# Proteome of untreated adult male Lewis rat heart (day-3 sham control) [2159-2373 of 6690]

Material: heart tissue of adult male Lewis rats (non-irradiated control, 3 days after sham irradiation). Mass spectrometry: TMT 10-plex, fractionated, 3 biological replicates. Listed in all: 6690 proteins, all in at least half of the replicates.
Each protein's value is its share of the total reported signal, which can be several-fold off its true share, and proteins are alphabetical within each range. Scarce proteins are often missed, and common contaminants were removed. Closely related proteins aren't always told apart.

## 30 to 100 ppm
gene	accession
AABR07026291.1	Q7TQ77
Abcd1	D3ZHR2
Abcf2	A0A096MIV5
Abhd10	B1WBW9
Acox3	Q63448
Actr10	Q5M9F7
Adprhl2	B0K017
Agfg1	Q4KLH5
Agpat5	G3V965
Akr1b10	Q6AY99
Aldoc	A0A0G2K3Q6
Ampd3	O09178
App	P08592
Arglu1	Q5BJT0
Arhgef1	A0A0G2JU01
Arpc5l	A1L108
Atp6v1e1	G3V7L8
Atpaf1	D3ZY50
Atpaf2	D3ZTW7
Atxn2l	B3DMA1
B2m	P07151
C2	Q6MG73
C8b	P55314
Capns1	M0RD20
Cbr4	Q7TS56
Cc2d1b	Q5FVK6
Ccpg1	D4AE99
Cd2ap	F1LRS8
Cd9	B1WBM0
Chchd6	D4A7N1
Chp1	P61023
Clk2	A0A0G2K5Q8
Clptm1	B2RYF6
Cnpy2	A0JN30
Cog5	A0A0G2K9P5
Cog7	Q3T1G7
Cotl1	B0BNA5
Cpsf6	D3ZPL1
Cryl1	Q811X6
Cxadr	Q9R066
Cyp27a1	P17178
Dbnl	Q9JHL4
Dcaf7	B2RZ68
Dctn4	Q9QUR2
Dek	Q6AXS3
Dgkz	O08560
Dhrs11	G3V978
Dhrs7	D4A0T8
Dkc1	P40615
Dmpk	D3ZYV4
Dnaja1	P63036
Dnajc10	Q498R3
Dnajc8	A0A0G2K751
Drg1	Q5I0F0
Eif3m	D3ZAZ0
Eif4a3	Q3B8Q2
Emc10	Q6AYH6
Ergic1	F1LU48
Exoc4	Q62824
Fkbp15	D4AE06
Fmo1	P36365
Gfm2	F1LMZ4
Gfod1	D3ZR63
Glyr1	Q5RKH0
Gnaq	P82471
Gnb5	P62882
Gramd4	F1LYJ8
Gtpbp4	M0R623
Gucy1b1	Q80WY4
H1-1	D4A3K5
Hdac1	Q4QQW4
Hdhd2	Q6QI86
Herc4	Q5PQN1
Hspa12a	D3ZC55
Iah1	B5DER3
Iba57	D4ADG2
Ifi47	Q6NYB8
Insr	T2CB11
Ipo9	D4A857
Isca2	D4A4L5
Isyna1	Q6AYK3
Klhl31	D3ZLT6
L3hypdh	D3ZV91
Lgals3	A0A0G2JXN6
Limd1	B5DEH0
Lin7c	Q792I0
LOC103694865	A0A0G2JWR5
LOC683897	Q3B8P7
Lrrc57	Q5FVI3
Lypla2	Q9QYL8
M6pr	Q6AY20
Magt1	A0A0G2K5G6
Map3k5	D3ZZH6
Map6	Q63560
Mcat	D3ZPF2
Mcts1	Q4G009
Mcu	M0RDI5
Metap1	D3ZE72
Mgst3	D4ADS4
Mon2	D3ZCG3
Mrpl27	D3ZTW8
Mrpl28	D3ZJY1
Mrpl43	D3ZXF8
Mrpl53	B2RYW4
Mrps28	A0A0G2K8L9
Myadm	Q05BA4
Myh7b	B6RK61
Nars2	A0A0G2K7D7
Ndrg4	Q9Z2L9
Ndufaf3	O08776
Nes	P21263
Nfkb2	Q5U2Z4
Npepl1	D4A3E2
Nqo1	P05982
Nudt8	D3ZEH6
Nufip2	D3ZC82
Nup214	D4ACK1
Odr4	D3ZV63
Parp14	F1LZ05
Pdxdc1	G3V6B0
Pfdn1	D3ZX38
Pgk2	Q5XIV1
Pgls	G3V8D5
Pgm3	B2RYN0
Pin1	B0BNL2
Pkn1	Q63433
Plcd3	D4A978
Pm20d2	D4AAB5
Pon1	P55159
Ppat	P35433
Ppp2r5c	D4A1A5
Ppp3r1	A0A0H2UHV6
Preb	G3V6W2
Prkab1	P80386
Prkacb	P68182
Prmt1	Q63009
Prpf3	A0A0G2JTI7
Prpf40a	D3ZJ92
Prrc1	Q3T1I4
Psmb6	P28073
Psmd7	D4AEH3
Pspc1	Q4KLH4
Ptprd	M0RB22
Ptprm	F1LPJ1
Rab21	Q6AXT5
Rab5b	A1L1J8
Rabep2	Q5EBC7
Rabgap1	D3ZX42
Rangap1	F1MAA5
Rcsd1	A0A0G2K7I4
Rftn1	G3V7I2
RGD1302996	G3V628
Rhot2	Q7TSA0
Rilp	D3ZGA5
Rilpl1	A0A0G2K2U5
Rmdn3	Q66H15
Rpl27a	P18445
Rps26	P62856
Rps6ka5	A0A0G2K366
Rrad	G3V7K9
Samd9l	A0A0G2JVT8
Sardh	Q64380
Sart1	Q5XIW8
Scarb2	P27615
Sec61a2	D3ZEH3
Sema3c	F7FHT4
Serpina4	Q5M8C3
Sf3a3	A0A0G2K2X3
Sik3	M0RD40
Slc12a4	Q63632
Slc25a1	P32089
Slc25a35	B0BNI6
Smyd2	Q7M6Z3
Snf8	Q5RK19
Snx1	Q99N27
Specc1l	Q2KN99
Srrm2	A0A0G2K2M9
Sspn	D4ABT9
Stag1	A0A0G2K9G6
Stard7	A0A0G2JWY8
Steap4	Q7TP88
Stk10	H9KVF6
Sub1	Q63396
Sugt1	B0BN85
Supt16h	D4A4J0
Supt5h	E9PTB2
Tapbp	A0A023IM54
Tatdn1	M0R6T1
Tcof1	D4A206
Tep1	A0A0G2JT33
Thumpd1	Q5M943
Tmed7	D3ZTX0
Tmem11	B0BN86
Tmem177	Q4KM93
Tmem186	Q4KLZ1
Tmf1	A0A0G2JZ48
Tnpo1	F1LQP9
Tollip	A2RUW1
Tomm5	A0A1B0GWY3
Trappc10	F1MAQ4
Tspan8	O55158
Ttc1	Q66H09
Ttc19	D4A6D7
U2surp	D4A4B4
Ubap2l	E9PTR4
Ube2g2	B2RYD0
Usp19	A0A0G2JVN4
Vac14	Q80W92
Vasp	A0A0G2K9C0
Vldlr	F1LPV2
Vps16	Q642A9
Washc2c	F1LPG9
Wbp11	Q5PQQ2
Ykt6	Q5EGY4
Ywhab	P35213